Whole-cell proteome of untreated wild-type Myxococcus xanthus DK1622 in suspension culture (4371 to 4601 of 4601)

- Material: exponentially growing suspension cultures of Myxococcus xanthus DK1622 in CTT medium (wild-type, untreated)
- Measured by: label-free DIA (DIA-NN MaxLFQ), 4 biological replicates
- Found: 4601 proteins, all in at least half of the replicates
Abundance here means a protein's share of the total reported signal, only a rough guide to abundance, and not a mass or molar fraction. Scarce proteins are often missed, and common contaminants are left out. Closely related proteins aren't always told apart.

Tetratricopeptide repeat protein (MXAN_3374): 4.8 ppm; Uncharacterized protein (MXAN_4383): 4.7 ppm, found in 3 of 4; DUF4123 domain-containing protein (MXAN_4169): 4.7 ppm; Putative ABC transporter, permease protein (MXAN_4749): 4.7 ppm; Putative SanA protein (MXAN_6927): 4.7 ppm; Rhodanese-like domain protein (MXAN_0178): 4.7 ppm; Pyridoxal phosphate homeostasis protein (MXAN_1747): 4.6 ppm; Putative transporter (MXAN_3011): 4.6 ppm; Sigma-54 dependent transcriptional regulator, Fis family (MXAN_2902): 4.6 ppm; Peptidase, S8A (Subtilisin) subfamily (MXAN_7328): 4.6 ppm; Putative ABC transporter, permease protein (MXAN_3717): 4.6 ppm; Uncharacterized protein (MXAN_3715): 4.6 ppm; Prolyl 4-hydroxylase alpha subunit domain-containing protein (MXAN_3239): 4.6 ppm; Radical SAM domain protein (MXAN_3456): 4.5 ppm; Uncharacterized protein (MXAN_1739): 4.5 ppm; Putative lipoprotein (MXAN_4523): 4.5 ppm; Uncharacterized protein (MXAN_6254): 4.5 ppm; Histone deacetylase family protein (MXAN_1373): 4.5 ppm; Radical SAM domain protein (MXAN_2889): 4.5 ppm.
Rhomboid family protein (MXAN_1119): 4.5 ppm; Cell envelope protein (MXAN_6142): 4.5 ppm, found in 3 of 4; von Willebrand factor type A domain protein (MXAN_0194): 4.5 ppm, found in 3 of 4; Serine/threonine protein kinase (MXAN_4337): 4.4 ppm; VanW-like domain protein (MXAN_4997): 4.4 ppm; Citrate synthase (citZ): 4.4 ppm; DNA-binding protein (MXAN_5872): 4.4 ppm; Methyltransferase type 11 domain-containing protein (MXAN_7250): 4.4 ppm; Conserved domain protein (MXAN_6872): 4.3 ppm; Iminophenyl-pyruvate dimer synthase domain-containing protein (MXAN_1697): 4.3 ppm; Putative DNA-binding regulatory protein (MXAN_2737): 4.3 ppm; Transcriptional activator TipA (tipA): 4.3 ppm; Transcriptional regulator, LysR family (MXAN_2842): 4.3 ppm; Ser/Thr protein phosphatase family protein (MXAN_1509): 4.3 ppm, found in 3 of 4; Cytochrome P450 family protein (MXAN_4127): 4.3 ppm; Uncharacterized protein (MXAN_4022): 4.3 ppm; Putative macrolide efflux ABC transporter, permease protein (MXAN_4201): 4.3 ppm; Putative restriction endonuclease domain-containing protein (MXAN_3708): 4.3 ppm; Oxidoreductase, short chain dehydrogenase/reductase family (MXAN_2554): 4.2 ppm.
Putative membrane protein (MXAN_6423): 4.2 ppm; Uncharacterized protein (MXAN_4697): 4.2 ppm; Uncharacterized protein (MXAN_6781): 4.2 ppm; ADP-ribosylglycohydrolase family protein (MXAN_4452): 4.2 ppm; ATPase (MXAN_3601): 4.1 ppm; Response regulator/GGDEF domain protein (MXAN_5791): 4.1 ppm; Outer membrane efflux protein (MXAN_3431): 4.1 ppm; Transcription regulator TrmB N-terminal domain-containing protein (MXAN_6281): 4.1 ppm, found in 3 of 4; Putative lipoprotein (MXAN_1336): 4.1 ppm; Transcriptional regulator, TetR family (MXAN_6251): 4.1 ppm; Sigma-54 dependent transcriptional regulator, Fis family (MXAN_5672): 4.1 ppm; 2-oxo acid dehydrogenases acyltransferase domain protein (MXAN_6743): 4 ppm; Polyketide synthase (MXAN_3938): 4 ppm; Uncharacterized protein (MXAN_2495): 4 ppm; SprT-like domain-containing protein (MXAN_2597): 4 ppm, found in 3 of 4; Putative lipoprotein (MXAN_6886): 4 ppm, found in 3 of 4; Transcriptional regulator, ArsR family (MXAN_1970): 4 ppm; DUF2652 domain-containing protein (MXAN_1648): 3.9 ppm; Transcriptional regulator, LysR family (MXAN_5894): 3.9 ppm.
Putative membrane protein (MXAN_0840): 3.9 ppm; Glutamyl-Q tRNA(Asp) synthetase (gluQ): 3.9 ppm; Conserved domain protein (MXAN_5509): 3.9 ppm; Esterase (MXAN_5397): 3.8 ppm; Luciferase-like monooxygenase family protein (MXAN_3937): 3.8 ppm, found in 3 of 4; OsmC-like protein (MXAN_4354): 3.8 ppm; Glyoxalase family protein (MXAN_0496): 3.8 ppm, found in 2 of 4; Outer membrane beta-barrel domain-containing protein (MXAN_3371): 3.8 ppm, found in 3 of 4; Uncharacterized protein (MXAN_2098): 3.8 ppm, found in 3 of 4; Histidine kinase (MXAN_4251): 3.8 ppm; ATP-dependent helicase, DEAD/DEAH box family (MXAN_4475): 3.8 ppm; Uncharacterized protein (MXAN_4274): 3.8 ppm; HipA-like C-terminal domain-containing protein (MXAN_0015): 3.7 ppm; IrrE N-terminal-like domain-containing protein (MXAN_4537): 3.7 ppm; Putative glucose 1-dehydrogenase (MXAN_0040): 3.7 ppm; Transposase (MXAN_7292): 3.7 ppm; Putative lipoprotein (MXAN_4334): 3.7 ppm, found in 3 of 4; Putative serine/threonine protein kinase (MXAN_3183): 3.7 ppm; Transcriptional regulator, TetR family (MXAN_6653): 3.6 ppm.
ABC transporter, permease/ATP-binding protein (abcA): 3.6 ppm; 3'-phosphate/5'-hydroxy nucleic acid ligase (MXAN_1238): 3.6 ppm; Conserved domain protein (MXAN_4407): 3.6 ppm; DUF1990 domain-containing protein (MXAN_0238): 3.5 ppm; Peptidyl-tRNA hydrolase domain protein (MXAN_1371): 3.5 ppm; Putative lipoprotein (MXAN_3271): 3.5 ppm; Putative ABC transporter, permease protein (MXAN_6403): 3.5 ppm; SPFH domain/band 7 family domain protein (MXAN_0423): 3.5 ppm; Putative iron-sulfur cluster binding protein (MXAN_5940): 3.5 ppm; Oligopeptide/dipeptide ABC transporter, ATP-binding protein (MXAN_4664): 3.5 ppm; Ferritin-like domain-containing protein (MXAN_5268): 3.5 ppm; Uncharacterized protein (MXAN_4555): 3.5 ppm; Putative lipoprotein (MXAN_1435): 3.5 ppm; Outer membrane protein beta-barrel domain-containing protein (MXAN_1413): 3.5 ppm; Patatin-like phospholipase family protein (MXAN_1269): 3.4 ppm, found in 2 of 4; Tetratricopeptide repeat protein (MXAN_3373): 3.4 ppm; B box-type domain-containing protein (MXAN_2478): 3.4 ppm; Uncharacterized protein (MXAN_0488): 3.3 ppm; Uncharacterized protein (MXAN_0268): 3.3 ppm.
Putative helicase (MXAN_2241): 3.3 ppm; Cyclic nucleotide-binding domain protein (MXAN_1918): 3.3 ppm, found in 3 of 4; IraD/Gp25-like domain-containing protein (MXAN_4810): 3.3 ppm; DUF1279 domain-containing protein (MXAN_0367): 3.3 ppm; Tyrosine recombinase XerD (xerD): 3.3 ppm; Transcriptional regulator, TetR family (MXAN_2145): 3.3 ppm, found in 3 of 4; Zinc ribbon domain-containing protein (MXAN_7372): 3.3 ppm; Lipoprotein (MXAN_5627): 3.2 ppm; RNA polymerase sigma-70 factor, ECF subfamily (MXAN_3959): 3.2 ppm; O-methyltransferase family protein (MXAN_0730): 3.2 ppm, found in 3 of 4; Sensory box histidine kinase/response regulator (MXAN_6855): 3.2 ppm; Aminoglycoside phosphotransferase family protein (MXAN_0104): 3.1 ppm; START domain-containing protein (MXAN_7087): 3.1 ppm, found in 2 of 4; FAD-binding monooxygenase, PheA/TfdB family (MXAN_7320): 3.1 ppm, found in 2 of 4; Immunity MXAN-0049 protein domain-containing protein (MXAN_0047): 3.1 ppm, found in 2 of 4; Peptidoglycan binding domain protein (MXAN_5457): 3.1 ppm; O-antigen polymerase family protein (MXAN_2919): 3 ppm; Monooxygenase, FAD-dependent (MXAN_6265): 3 ppm; Uncharacterized protein (MXAN_2838): 3 ppm, found in 3 of 4.
Putative methyltransferase (MXAN_7459): 3 ppm; Serine/threonine protein kinase (MXAN_6009): 3 ppm; Histidine kinase (MXAN_3419): 3 ppm; Carboxylic ester hydrolase (MXAN_1649): 3 ppm, found in 3 of 4; RNA polymerase sigma-70 factor, ECF subfamily (MXAN_2395): 3 ppm; Sulfatase domain protein (MXAN_2731): 3 ppm; Cyclic nucleotide-binding/patatin-like phospholipase domain protein (MXAN_7241): 2.9 ppm; ATP-grasp domain-containing protein (MXAN_2849): 2.9 ppm; Putative molybdenum cofactor carrier protein (MXAN_4547): 2.9 ppm; PD-(D/E)XK motif protein (MXAN_3603): 2.9 ppm, found in 3 of 4; DUF2381 family protein (MXAN_7268): 2.9 ppm; Uncharacterized protein (MXAN_3166): 2.9 ppm; Phosphotransferase (MXAN_1793): 2.9 ppm; HEAT repeat domain-containing protein (MXAN_5200): 2.9 ppm; Uncharacterized protein (MXAN_2100): 2.9 ppm; Putative chemotaxis protein methyltransferase CheR (MXAN_6948): 2.8 ppm; Putative radical SAM domain protein (MXAN_2901): 2.8 ppm, found in 3 of 4; HEAT repeat domain-containing protein (MXAN_5284): 2.8 ppm; Lipoprotein releasing system, transmembrane protein, LolC/E family (MXAN_5419): 2.8 ppm.
Enoyl-CoA hydratase/isomerase family protein (MXAN_3939): 2.8 ppm; Uncharacterized protein (MXAN_0513): 2.8 ppm; Putative membrane protein (MXAN_0254): 2.7 ppm, found in 2 of 4; Histidine kinase (pilS): 2.7 ppm; Acetyltransferase, GNAT family (MXAN_1748): 2.7 ppm; Uncharacterized protein (MXAN_4098): 2.7 ppm; Cephalosporin hydroxylase family protein (MXAN_4416): 2.7 ppm, found in 3 of 4; ATP-grasp domain-containing protein (MXAN_4193): 2.7 ppm; Putative lipoprotein (MXAN_2950): 2.6 ppm; Uncharacterized protein (MXAN_2653): 2.6 ppm; RNA polymerase sigma-70 region 4 domain-containing protein (MXAN_1514): 2.6 ppm; TIGR02757 family protein (MXAN_2762): 2.6 ppm, found in 3 of 4; Conserved domain protein (MXAN_3353): 2.6 ppm; Lanthionine synthetase C family protein (MXAN_6388): 2.5 ppm; Uncharacterized protein (MXAN_5033): 2.5 ppm; Uncharacterized protein (MXAN_0839): 2.5 ppm; Transporter, major facilitator family (MXAN_3815): 2.5 ppm; Histidine kinase (MXAN_1190): 2.4 ppm, found in 3 of 4; Putative binding protein (MXAN_2146): 2.4 ppm.
Ser/Thr protein phosphatase family protein (MXAN_0149): 2.4 ppm; Putative lipoprotein (MXAN_5967): 2.4 ppm; Uncharacterized protein (MXAN_2469): 2.4 ppm; Putative lipoprotein (MXAN_6313): 2.4 ppm, found in 3 of 4; Major facilitator family transporter (MXAN_3641): 2.3 ppm, found in 3 of 4; Transcriptional regulator, AraC family (MXAN_4060): 2.3 ppm; Transcriptional regulator, MerR family (MXAN_6983): 2.3 ppm; Methionine-R-sulfoxide reductase/methionine-S-sulfoxide reductase (msrBA): 2.3 ppm; DUF559 domain-containing protein (MXAN_1593): 2.3 ppm, found in 2 of 4; Peptidase, M36 (Fungalysin) family (MXAN_5454): 2.3 ppm; Putative oligopeptide ABC transporter, permease protein (MXAN_2019): 2.2 ppm; HNH nuclease domain-containing protein (MXAN_2171): 2.1 ppm; Putative lipoprotein (MXAN_0881): 2.1 ppm; Transcriptional regulator, TetR family (MXAN_6906): 2.1 ppm; Molybdate-transporting ATPase (modC): 2.1 ppm; Lipoprotein, puative (MXAN_1700): 2 ppm; Putative membrane protein (MXAN_4618): 2 ppm; Conserved domain protein (MXAN_6241): 2 ppm, found in 3 of 4; Putative glycosyltransferase (MXAN_3263): 2 ppm, found in 3 of 4.
Cupin (MXAN_5221): 2 ppm; Histidine kinase (MXAN_0197): 2 ppm, found in 2 of 4; Thioredoxin domain protein (MXAN_0351): 2 ppm; DUF1585 domain-containing protein (MXAN_1001): 2 ppm; B12 binding domain/transcriptional regulator, MerR family (MXAN_0904): 1.9 ppm; DUF4476 domain-containing protein (MXAN_6279): 1.9 ppm; Serine/threonine protein kinase (MXAN_5620): 1.9 ppm; DUF2380 domain-containing protein (MXAN_4478): 1.9 ppm, found in 2 of 4; Conserved domain protein (MXAN_3832): 1.9 ppm; CPXCG motif-containing cysteine-rich protein (MXAN_1091): 1.9 ppm; UDP-3-O-(3-hydroxymyristoyl) glucosamine N-acyltransferase (MXAN_7120): 1.9 ppm; Heptosyltransferase (MXAN_5171): 1.9 ppm, found in 3 of 4; Putative farnesyltranstransferase (MXAN_0894): 1.8 ppm; ABC transporter, ATP-binding protein (MXAN_6402): 1.7 ppm; Putative lantibiotic ABC transporter, permease/ATP-binding protein (MXAN_2853): 1.7 ppm; Cytochrome c family protein (MXAN_5560): 1.7 ppm, found in 2 of 4; Putative transposase (MXAN_2105): 1.7 ppm; ATP-dependent DNA helicase, RecQ family (MXAN_1950): 1.7 ppm; Phospholipase D family protein (MXAN_6319): 1.6 ppm.
Uncharacterized protein (MXAN_0330): 1.6 ppm, found in 3 of 4; Peptidase M1 membrane alanine aminopeptidase domain-containing protein (MXAN_5736): 1.6 ppm, found in 3 of 4; Putative oligopeptide transporter (MXAN_2353): 1.5 ppm; RNA polymerase sigma-70 factor, ECF subfamily (MXAN_6681): 1.5 ppm, found in 2 of 4; Uncharacterized protein (MXAN_6108): 1.5 ppm; Glucanase (celA): 1.4 ppm; RNA polymerase sigma factor (sigC): 1.4 ppm, found in 2 of 4; Uncharacterized protein (MXAN_6512): 1.4 ppm; Transcriptional regulator, MarR family (MXAN_0654): 1.4 ppm, found in 2 of 4; Transcriptional regulator (MXAN_0190): 1.4 ppm, found in 3 of 4; Saccharopine dehydrogenase (lys1): 1.4 ppm; Acyltransferase family protein (MXAN_6814): 1.3 ppm, found in 3 of 4; Transcriptional regulator, AraC family (MXAN_3142): 1.3 ppm, found in 2 of 4; Uncharacterized protein (MXAN_1783): 1.3 ppm, found in 2 of 4; Fatty acid desaturase family protein (MXAN_6049): 1.3 ppm; B12 binding domain protein (MXAN_2186): 1.3 ppm; Response regulator (MXAN_0524): 1.2 ppm, found in 3 of 4; Histidine kinase (sdeK): 1.2 ppm, found in 3 of 4; Oxidoreductase, FAD-dependent (MXAN_4550): 1.2 ppm, found in 3 of 4.
FAD-binding domain-containing protein (MXAN_0689): 1.2 ppm, found in 2 of 4; PQQ enzyme repeat domain protein (MXAN_1497): 1.1 ppm, found in 3 of 4; Uncharacterized protein (MXAN_2195): 1.1 ppm, found in 2 of 4; Uncharacterized protein (MXAN_2944): 1.1 ppm; Outer membrane protein beta-barrel domain-containing protein (MXAN_7034): 1.1 ppm; N-acetylmuramoyl-L-alanine amidase, family 3 (MXAN_2003): 1 ppm, found in 3 of 4; Uncharacterized protein (MXAN_3244): 1 ppm; Conserved domain protein (MXAN_2531): 1 ppm; Uncharacterized protein (MXAN_4284): 0.89 ppm, found in 2 of 4; Sensory box histidine kinase/response regulator (MXAN_0336): 0.88 ppm, found in 3 of 4; FlhB/HrpN/YscU/SpaS family protein (MXAN_2450): 0.8 ppm; Aminotransferase, DegT/DnrJ/EryC1/StrS family (MXAN_3232): 0.64 ppm, found in 2 of 4; DUF3892 domain-containing protein (MXAN_2229): 0.61 ppm, found in 2 of 4; FruA protein (fruA): 0.36 ppm, found in 2 of 4; Uncharacterized protein (MXAN_4489): 0.35 ppm, found in 2 of 4; PatA-like N-terminal domain-containing protein (MXAN_3843): 0.32 ppm, found in 2 of 4; Albicidin resistance domain protein (MXAN_6741): 0.2 ppm, found in 2 of 4; Putative lipoprotein (MXAN_1278): 0.17 ppm, found in 2 of 4; Histidine kinase family protein (MXAN_1280): 0.12 ppm, found in 2 of 4.
Uncharacterized protein (MXAN_0287): 0.11 ppm, found in 2 of 4; Phosphoesterase (MXAN_3580): 0.088 ppm, found in 2 of 4; Immediate early protein ICP0 (MXAN_6760): 0.034 ppm, found in 2 of 4.